== Trypanosoma cruzi Tc00.1047053508269.40 (Trichohyalin-plectin-homology domain-containing protein) [Q4D6B1] ==

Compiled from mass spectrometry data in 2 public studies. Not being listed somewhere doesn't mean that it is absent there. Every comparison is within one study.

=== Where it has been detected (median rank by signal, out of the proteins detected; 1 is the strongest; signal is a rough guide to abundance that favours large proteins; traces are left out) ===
- epimastigotes: no. 290 of 7500 (1 study)
- trypomastigotes: no. 340 of 3400 (1 study)
- cultured cells: no. 620 of 1900 (1 study)
- amastigotes: no. 1000 of 4700 (1 study)
- cultured cells: no. 860 of 1900 (1 study)